PSMD8 (26S proteasome non-ATPase regulatory subunit 8) in Macaca mulatta

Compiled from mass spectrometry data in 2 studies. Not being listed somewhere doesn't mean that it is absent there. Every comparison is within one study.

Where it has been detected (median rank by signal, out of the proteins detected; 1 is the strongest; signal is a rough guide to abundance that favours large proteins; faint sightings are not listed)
* thymus; rank 920 of 6800 (1 study)
* pituitary gland; rank 980 of 7200 (1 study)
* hypothalamus; rank 1300 of 6100 (1 study)
* spleen; rank 1400 of 6400 (1 study)
* frontal pole; rank 1400 of 6000 (1 study)
* duodenum; rank 1400 of 5900 (1 study)
* liver; rank 1300 of 4900 (1 study)
* thyroid gland; rank 1400 of 5000 (1 study)
* superior temporal gyrus; rank 1600 of 6000 (1 study)
* supramarginal gyrus; rank 1600 of 6200 (1 study)
* ovary; rank 1500 of 4400 (1 study)
* seminal plasma; rank 940 of 1600 (1 study)
* carotid artery; rank 1600 of 4500 (1 study)
* heart; rank 1400 of 3300 (1 study)
* femoral vein; rank 1600 of 3300 (1 study)